Title: Homo sapiens STAB2 Stabilin-2

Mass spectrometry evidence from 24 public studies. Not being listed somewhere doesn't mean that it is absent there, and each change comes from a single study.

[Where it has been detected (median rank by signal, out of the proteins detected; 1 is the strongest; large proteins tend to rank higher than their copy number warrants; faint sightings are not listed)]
* meningioma: #980 of 2100 (1 study)
* urine: #1100 of 2100 (2 studies, 1000 to 1100)
* vertebra bone marrow: #2100 of 5400 (1 study)
* meninges: #1600 of 2400 (1 study)
* spleen: #1900 of 3200 (1 study)
* liver: #2300 of 4900 (13 studies, middle half 2200 to 2600)
* pelvis bone marrow: #2600 of 5500 (1 study)
* metastatic pancreatic ductal adenocarcinoma tumor: #3200 of 7000 (1 study)
* vertebra: #3500 of 5700 (1 study)
* melanoma: #4300 of 7300 (1 study)

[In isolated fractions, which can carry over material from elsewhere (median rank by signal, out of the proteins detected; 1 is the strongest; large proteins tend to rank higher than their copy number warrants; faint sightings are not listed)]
* Jurkat cells, extracellular vesicles: #1200 of 4600 (1 study)

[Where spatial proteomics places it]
* nucleus (UniProt gives cell membrane and cytoplasm): NCI-H1975 cells, NCI-H2009 cells

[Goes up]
* tissue-engineered human veins; reconditioning with whole blood vs decellularized: 2.8x (n=15)

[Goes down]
* liver tissue from patients with hepatocellular carcinoma; hepatocellular carcinoma tumor vs adjacent non-tumor tissue: 7.9x (n=124)
* formalin-fixed paraffin-embedded liver tissue from patients with hepatocellular carcinoma; lymphocyte-rich hepatocellular carcinoma vs adjacent normal tissue: 2.5x (n=13)
* immune cell-depleted cell pellets (tumor, hepatocyte and stromal cells) from liver tissue of patients with hepatocellular carcinoma; hepatocellular carcinoma tumor vs adjacent non-tumorous liver: 8.3x (n=29)

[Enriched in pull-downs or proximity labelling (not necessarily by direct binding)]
* streptavidin pull-downs of biotinylated proteins from human MRC-5/hTERT lung fibroblasts expressing TurboID fusions; TYK2-TurboID vs TurboID-GFP-NES, no IFN-α2: 3.8x (n=3)
* streptavidin pull-downs of biotinylated proteins from human MRC-5/hTERT lung fibroblasts expressing TurboID fusions; TYK2-TurboID vs TurboID-GFP-NES, both with IFN-α2 for 20 min: 3.6x (n=3)

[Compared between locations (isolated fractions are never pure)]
* extracellular vesicles from conditioned medium of human Jurkat cells; 100,000 g pellet vs 10,000 g pellet: 4.3x higher (n=3)